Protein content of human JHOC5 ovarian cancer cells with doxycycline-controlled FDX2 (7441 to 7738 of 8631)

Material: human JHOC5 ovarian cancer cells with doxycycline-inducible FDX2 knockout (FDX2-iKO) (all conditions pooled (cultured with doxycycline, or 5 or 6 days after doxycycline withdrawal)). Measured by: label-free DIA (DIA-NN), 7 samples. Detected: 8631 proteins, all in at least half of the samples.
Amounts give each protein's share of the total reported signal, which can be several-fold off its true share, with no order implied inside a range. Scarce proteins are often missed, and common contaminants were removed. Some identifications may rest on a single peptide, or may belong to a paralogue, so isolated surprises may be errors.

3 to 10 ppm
Gene,Description
ALG10B,"Dol-P-Glc:Glc(2)Man(9)GlcNAc(2)-PP-Dol alpha-1,2-glucosyltransferase"
AP3M2,AP-3 complex subunit mu-2
CCDC85C,Coiled-coil domain-containing protein 85C
CFAP418,Cilia- and flagella-associated protein 418
CHD7,Chromodomain-helicase-DNA-binding protein 7
CIB1,Calcium and integrin-binding protein 1
COL17A1,Collagen alpha-1(XVII) chain
CYP2U1,Cytochrome P450 2U1
DYNC2LI1,Cytoplasmic dynein 2 light intermediate chain 1
FAM204A,Protein FAM204A
FBXL8,F-box/LRR-repeat protein 8
FER,Tyrosine-protein kinase Fer
GAB1,GRB2-associated-binding protein 1
GRK6,G protein-coupled receptor kinase 6
HPS4,BLOC-3 complex member HPS4
IFT122,Intraflagellar transport protein 122 homolog
IFT20,Intraflagellar transport protein 20 homolog
KATNIP,Katanin-interacting protein
KCTD2,BTB/POZ domain-containing protein KCTD2
LMLN,Leishmanolysin-like peptidase
MANBAL,Protein MANBAL
MNT,Max-binding protein MNT
MOB3A,MOB kinase activator 3A
MPLKIP,M-phase-specific PLK1-interacting protein
MUTYH,Adenine DNA glycosylase
MYH6,Myosin-6
NDRG4,Protein NDRG4
NUB1,NEDD8 ultimate buster 1
OTUD7B,OTU domain-containing protein 7B
P4HTM,Transmembrane prolyl 4-hydroxylase
PHACTR2,Phosphatase and actin regulator 2
PIAS3,E3 SUMO-protein ligase PIAS3
PIGN,GPI ethanolamine phosphate transferase 1
PPP1R16A,Protein phosphatase 1 regulatory subunit 16A
PRRG1,Transmembrane gamma-carboxyglutamic acid protein 1
PTGIS,Prostacyclin synthase
REXO1,RNA exonuclease 1 homolog
RILPL1,RILP-like protein 1
RNF139,E3 ubiquitin-protein ligase RNF139
RPP21,Ribonuclease P protein subunit p21
SH3RF1,E3 ubiquitin-protein ligase SH3RF1
SLX4,Structure-specific endonuclease subunit SLX4
SMAD1,Mothers against decapentaplegic homolog 1
STRADA,STE20-related kinase adapter protein alpha
STXBP5,Syntaxin-binding protein 5
SYDE1,Rho GTPase-activating protein SYDE1
TANGO6,Transport and Golgi organization protein 6 homolog
THAP4,Peroxynitrite isomerase THAP4
TSPAN33,Tetraspanin-33
UBR3,E3 ubiquitin-protein ligase UBR3
WDFY2,WD repeat and FYVE domain-containing protein 2
WDR35,WD repeat-containing protein 35
ZCCHC7,Zinc finger CCHC domain-containing protein 7
ZFHX4,Zinc finger homeobox protein 4
ZFYVE27,Protrudin
ZNF250,Zinc finger protein 250
ZNF280D,Zinc finger protein 280D
ZNF91,Zinc finger protein 91

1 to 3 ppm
Gene,Protein name
ACYP2,Acylphosphatase-2
ADAMTS1,A disintegrin and metalloproteinase with thrombospondin motifs 1
ADAT2,tRNA-specific adenosine deaminase 2
ADGRL4,Adhesion G protein-coupled receptor L4
AFTPH,Aftiphilin
AGTPBP1,Cytosolic carboxypeptidase 1
ALKBH4,Alpha-ketoglutarate-dependent dioxygenase alkB homolog 4
AMDHD1,Probable imidazolonepropionase
ANKRD13C,Ankyrin repeat domain-containing protein 13C
ANKS6,Ankyrin repeat and SAM domain-containing protein 6
AP3B2,AP-3 complex subunit beta-2
AP4B1,AP-4 complex subunit beta-1
AP5M1,AP-5 complex subunit mu-1
APC,Adenomatous polyposis coli protein
APPBP2,Amyloid protein-binding protein 2
AREL1,Apoptosis-resistant E3 ubiquitin protein ligase 1
ARHGEF10L,Rho guanine nucleotide exchange factor 10-like protein
ARMC5,Armadillo repeat-containing protein 5
ASH1L,Histone-lysine N-methyltransferase ASH1L
ATAD2B,ATPase family AAA domain-containing protein 2B
ATF3,Cyclic AMP-dependent transcription factor ATF-3
ATG2B,Autophagy-related protein 2 homolog B
ATP8B1,Phospholipid-transporting ATPase IC
BBS7,BBSome complex member BBS7
BCAS3,BCAS3 microtubule associated cell migration factor
BCAS4,Breast carcinoma-amplified sequence 4
BCL2L2,Bcl-2-like protein 2
BCL9,B-cell CLL/lymphoma 9 protein
BCORL1,BCL-6 corepressor-like protein 1
BEND7,BEN domain-containing protein 7
BHLHE40,Class E basic helix-loop-helix protein 40
BNIP3,BCL2/adenovirus E1B 19 kDa protein-interacting protein 3
BORCS7,BLOC-1-related complex subunit 7
C1QTNF6,Complement C1q tumor necrosis factor-related protein 6
CASP2,Caspase-2
CCDC102A,Coiled-coil domain-containing protein 102A
CD83,CD83 antigen
CDKL5,Cyclin-dependent kinase-like 5
CFAP251,Cilia- and flagella-associated protein 251
CHM,Rab proteins geranylgeranyltransferase component A 1
CLDN1,Claudin-1
CLK2,Dual specificity protein kinase CLK2
CLOCK,Circadian locomoter output cycles protein kaput
CNBP,CCHC-type zinc finger nucleic acid binding protein
CREB5,Cyclic AMP-responsive element-binding protein 5
CSF1,Macrophage colony-stimulating factor 1
CTC1,CST complex subunit CTC1
DACH1,Dachshund homolog 1
DAPP1,Dual adapter for phosphotyrosine and 3-phosphotyrosine and 3-phosphoinositide
DCAF10,DDB1- and CUL4-associated factor 10
DCBLD1,"Discoidin, CUB and LCCL domain-containing protein 1"
DDIT3,DNA damage-inducible transcript 3 protein
DERPC,Decreased expression in renal and prostate cancer protein
DMGDH,"Dimethylglycine dehydrogenase, mitochondrial"
DNAAF2,Protein kintoun
DPY19L3,Protein C-mannosyl-transferase DPY19L3
DYNC2H1,Cytoplasmic dynein 2 heavy chain 1
EEF2K,Eukaryotic elongation factor 2 kinase
EEPD1,Endonuclease/exonuclease/phosphatase family domain-containing protein 1
ELF3,ETS-related transcription factor Elf-3
EPHB4,Ephrin type-B receptor 4
ERF,ETS domain-containing transcription factor ERF
ERN1,Serine/threonine-protein kinase/endoribonuclease IRE1
ETFRF1,Electron transfer flavoprotein regulatory factor 1
FAAP100,Fanconi anemia core complex-associated protein 100
FAM185A,Protein FAM185A
FAM219B,Protein FAM219B
FBXL17,F-box/LRR-repeat protein 17
FBXL2,F-box/LRR-repeat protein 2
FICD,Protein adenylyltransferase FICD
FKBPL,FK506-binding protein-like
FOXC1,Forkhead box protein C1
FOXM1,Forkhead box protein M1
FRAS1,Extracellular matrix organizing protein FRAS1
GADD45A,Growth arrest and DNA damage-inducible protein GADD45 alpha
GBP3,Guanylate-binding protein 3
GDPGP1,GDP-D-glucose phosphorylase 1
GGT7,Glutathione hydrolase 7
GIP,Gastric inhibitory polypeptide
GK5,Glycerol kinase 5
GRIP1,Glutamate receptor-interacting protein 1
GTF3A,Transcription factor IIIA
HDHD2,Haloacid dehalogenase-like hydrolase domain-containing protein 2
HLA-F,"HLA class I histocompatibility antigen, alpha chain F"
HOMER2,Homer protein homolog 2
HOXB4,Homeobox protein Hox-B4
HPS1,BLOC-3 complex member HPS1
IFT140,Intraflagellar transport protein 140 homolog
IFT56,Intraflagellar transport protein 56
IL18R1,Interleukin-18 receptor 1
ITPKC,Inositol-trisphosphate 3-kinase C
KDM8,Bifunctional peptidase and arginyl-hydroxylase JMJD5
KICS2,KICSTOR subunit 2
KLHL8,Kelch-like protein 8
KYAT1,Kynurenine--oxoglutarate transaminase 1
L3MBTL1,Lethal(3)malignant brain tumor-like protein 1
LACC1,Purine nucleoside phosphorylase LACC1
LILRB1,Leukocyte immunoglobulin-like receptor subfamily B member 1
LIN7A,Protein lin-7 homolog A
LIPG,Endothelial lipase
LRP1,Prolow-density lipoprotein receptor-related protein 1
LRRC8E,Volume-regulated anion channel subunit LRRC8E
LSM10,U7 snRNA-associated Sm-like protein LSm10
MAGEA12,Melanoma-associated antigen 12
MAP3K1,Mitogen-activated protein kinase kinase kinase 1
MAPK12,Mitogen-activated protein kinase 12
MAPK7,Mitogen-activated protein kinase 7
MBLAC1,Metallo-beta-lactamase domain-containing protein 1
MCM8,DNA helicase MCM8
MCOLN1,Mucolipin-1
MCOLN2,Mucolipin-2
ME3,"NADP-dependent malic enzyme, mitochondrial"
METTL21A,Protein N-lysine methyltransferase METTL21A
MFSD3,Major facilitator superfamily domain-containing protein 3
MICB,MHC class I polypeptide-related sequence B
MPPE1,Metallophosphoesterase 1
MTSS2,Protein MTSS 2
MYSM1,Deubiquitinase MYSM1
N4BP3,NEDD4-binding protein 3
NAA80,N-alpha-acetyltransferase 80
NACC2,Nucleus accumbens-associated protein 2
NARF,Nuclear prelamin A recognition factor
NCOA1,Nuclear receptor coactivator 1
NDEL1,Nuclear distribution protein nudE-like 1
NFATC1,"Nuclear factor of activated T-cells, cytoplasmic 1"
NID1,Nidogen-1
NR2F6,Nuclear receptor subfamily 2 group F member 6
NSUN3,"tRNA (cytosine(34)-C(5))-methyltransferase, mitochondrial"
NTNG1,Netrin-G1
NUDT18,8-oxo-dGDP phosphatase NUDT18
OSER1,Oxidative stress-responsive serine-rich protein 1
OTUD1,OTU domain-containing protein 1
PAAT,ATPase PAAT
PABIR1,PPP2R1A-PPP2R2A-interacting phosphatase regulator 1
PASK,PAS domain-containing serine/threonine-protein kinase
PAX6,Paired box protein Pax-6
PHAF1,Phagosome assembly factor 1
PHF20,PHD finger protein 20
PHF21A,PHD finger protein 21A
PHLPP1,PH domain leucine-rich repeat-containing protein phosphatase 1
PIK3CB,"Phosphatidylinositol 4,5-bisphosphate 3-kinase catalytic subunit beta isoform"
PLXNA3,Plexin-A3
PNMA2,Paraneoplastic antigen Ma2
POLI,DNA polymerase iota
POM121,Nuclear envelope pore membrane protein POM 121
PRDM15,PR domain zinc finger protein 15
PRELID1,"PRELI domain-containing protein 1, mitochondrial"
PREX2,"Phosphatidylinositol 3,4,5-trisphosphate-dependent Rac exchanger 2 protein"
PRPF40B,Pre-mRNA-processing factor 40 homolog B
PTS,6-pyruvoyl tetrahydrobiopterin synthase
RADX,RPA-related protein RADX
RCHY1,RING finger and CHY zinc finger domain-containing protein 1
RGPD8,RANBP2-like and GRIP domain-containing protein 8
RMI1,RecQ-mediated genome instability protein 1
RNF10,E3 ubiquitin-protein ligase RNF10
RNF19A,E3 ubiquitin-protein ligase RNF19A
RNPEPL1,Aminopeptidase RNPEPL1
RUSC2,AP-4 complex accessory subunit RUSC2
SAMD8,Sphingomyelin synthase-related protein 1
SENP7,Sentrin-specific protease 7
SEPHS2,"Selenide, water dikinase 2"
SETMAR,Histone-lysine N-methyltransferase SETMAR
SGK3,Serine/threonine-protein kinase Sgk3
SHISA9,Protein shisa-9
SHROOM3,Protein Shroom3
SLC35F6,Solute carrier family 35 member F6
SLC8A1,Sodium/calcium exchanger 1
SNAPC2,snRNA-activating protein complex subunit 2
SNX25,Sorting nexin-25
SOCS6,Suppressor of cytokine signaling 6
SP2,Transcription factor Sp2
SPRYD3,SPRY domain-containing protein 3
SSH2,Protein phosphatase Slingshot homolog 2
STARD10,START domain-containing protein 10
STARD4,StAR-related lipid transfer protein 4
SUMO3,Small ubiquitin-related modifier 3
SWI5,DNA repair protein SWI5 homolog
SYVN1,E3 ubiquitin-protein ligase synoviolin
TAF4B,Transcription initiation factor TFIID subunit 4B
TANGO2,Transport and Golgi organization protein 2 homolog
TBC1D7,TBC1 domain family member 7
TBC1D9,TBC1 domain family member 9
TCEANC2,Transcription elongation factor A N-terminal and central domain-containing protein 2
TEN1,CST complex subunit TEN1
TFDP2,Transcription factor Dp-2
TIMM10B,Mitochondrial import inner membrane translocase subunit Tim10 B
TIMM8B,Mitochondrial import inner membrane translocase subunit Tim8 B
TINF2,TERF1-interacting nuclear factor 2
TLL2,Tolloid-like protein 2
TMCO3,Transmembrane and coiled-coil domain-containing protein 3
TMEM106A,Transmembrane protein 106A
TMEM128,Transmembrane protein 128
TMEM175,Endosomal/lysosomal proton channel TMEM175
TMEM222,Transmembrane protein 222
TMEM94,Transmembrane protein 94
TMSB10,Thymosin beta-10
TNFAIP8,Tumor necrosis factor alpha-induced protein 8
TRAF3IP1,TRAF3-interacting protein 1
TRAF4,TNF receptor-associated factor 4
TRAF5,TNF receptor-associated factor 5
TRAF6,TNF receptor-associated factor 6
TRAPPC2/TRAPPC2B,Trafficking protein particle complex subunit 2
TRIM2,Tripartite motif-containing protein 2
TRIM35,E3 ubiquitin-protein ligase TRIM35
TRIM37,E3 ubiquitin-protein ligase TRIM37
TRIM38,E3 ubiquitin-protein ligase TRIM38
TRIM4,E3 ubiquitin-protein ligase TRIM4
TRIM59,Tripartite motif-containing protein 59
TRIM62,E3 ubiquitin-protein ligase TRIM62
TRIM7,E3 ubiquitin-protein ligase TRIM7
TRMT13,tRNA:m(4)X modification enzyme TRM13 homolog
TRNP1,TMF-regulated nuclear protein 1
TSPYL2,Testis-specific Y-encoded-like protein 2
TYW3,tRNA wybutosine-synthesizing protein 3 homolog
UBE3B,Ubiquitin-protein ligase E3B
ULK3,Serine/threonine-protein kinase ULK3
USP31,Ubiquitin carboxyl-terminal hydrolase 31
VSIR,V-type immunoglobulin domain-containing suppressor of T-cell activation
YY1AP1,YY1-associated protein 1
ZBTB17,Zinc finger and BTB domain-containing protein 17
ZBTB24,Zinc finger and BTB domain-containing protein 24
ZC3H10,Zinc finger CCCH domain-containing protein 10
ZC3H3,Zinc finger CCCH domain-containing protein 3
ZDHHC9,Palmitoyltransferase ZDHHC9
ZKSCAN4,Zinc finger protein with KRAB and SCAN domains 4
ZMYM6,Zinc finger MYM-type protein 6
ZNF264,Zinc finger protein 264
ZNF280B,Zinc finger protein 280B
ZNF395,Zinc finger protein 395
ZNF460,Zinc finger protein 460
ZNF48,Zinc finger protein 48
ZNF562,Zinc finger protein 562
ZNF566,Zinc finger protein 566
ZNF608,Zinc finger protein 608
ZNF691,Zinc finger protein 691
ZNF692,Zinc finger protein 692
ZNF8,Zinc finger protein 8
ZNF865,Zinc finger protein 865
ZRANB3,DNA annealing helicase and endonuclease ZRANB3
ZSCAN21,Zinc finger and SCAN domain-containing protein 21